Small-molecule content of washed blood platelets from healthy human adults

Platelets were isolated from citrated blood of healthy community-dwelling adults who served as controls in a study of coronary heart disease. Platelet-rich plasma was collected by low-speed centrifugation, and the platelets were pelleted and washed. To keep them from activating during isolation, the buffers contained theophylline, adenosine and dipyridamole, plus the ATP/ADP-degrading enzyme apyrase. Polar metabolites were then measured by hydrophilic-interaction LC-MS.

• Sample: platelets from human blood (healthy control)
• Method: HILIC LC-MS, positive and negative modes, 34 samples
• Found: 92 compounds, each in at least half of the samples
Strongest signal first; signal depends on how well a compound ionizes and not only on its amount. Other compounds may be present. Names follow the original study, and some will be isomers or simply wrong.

rank	metabolite
1	Taurine
2	Adenine
3	Choline
4	AMP
5	Leucine or Isoleucine
6	Betaine
7	IMP
8	Pipecolic acid
9	Inosine
10	Glutamic acid
11	Hypoxanthine
12	Proline
13	Lactic acid
14	Glutamine
15	CAR 2:0
16	Histidine
17	Dimethylglycine
18	GMP
19	Hexose phosphate
20	Carnitine
21	Glycerophosphocholine
22	Arginine
23	Ascorbic acid
24	Carbamoyl phosphate
25	Methylnicotinamide
26	Nicotinamide
27	Phosphorylcholine
28	Phenylalanine
29	S-Ribosylhomocysteine
30	Malic acid
31	Glutathione
32	Aconitic acid
33	Alanine
34	Methionine
35	Xanthine
36	dGDP
37	Creatinine
38	ADP
39	Serine
40	Citraconic acid
41	Sarcosine
42	Ribose phosphate
43	Threonine
44	Succinic acid
45	Uric acid
46	Glyceraldehyde 3-phosphate
47	Dihydroxyacetone phosphate
48	ATP
49	Citrulline
50	myo-Inositol
51	UMP
52	Aspartic acid
53	Isocitric acid
54	Tyrosine
55	N-Acetylglucosamine 1-phosphate
56	CMP
57	Sedoheptulose 1,7-bisphosphate
58	Tryptophan
59	Fructose 6-phosphate
60	2-Hydroxyglutaric acid
61	Cytosine
62	Nicotinic acid
63	Asparagine
64	2-Oxoglutaric acid
65	Cytidine
66	UDP-glucose
67	Citramalic acid
68	Gluconic acid
69	Anthranilic acid
70	1-Methyladenosine
71	Valine
72	S-Methylcysteine
73	S-Adenosylhomocysteine
74	CDP-choline
75	5'-Methylthioadenosine
76	Glucose 1-phosphate
77	UDP
78	Dimethylarginine
79	cAMP
80	Cholesterol sulfate
81	UDP-glucuronic acid
82	Deoxyadenosine
83	Ornithine
84	Glutathione disulfide
85	Lysine
86	Deoxyinosine
87	Hydroxyphenylpyruvic acid
88	UDP-N-acetylglucosamine
89	2-Aminooctanoic acid
90	CDP-ethanolamine
91	NAD+
92	FAD

Taurine leads the list, consistent with the high taurine content known for human platelets, followed by choline, betaine and a range of purine nucleotides and amino acids. Adenine, inosine, hypoxanthine and AMP rank high. Their levels may partly reflect breakdown of the adenosine in the isolation buffers and of nucleotides exposed to apyrase, rather than only the platelets' own purine pools.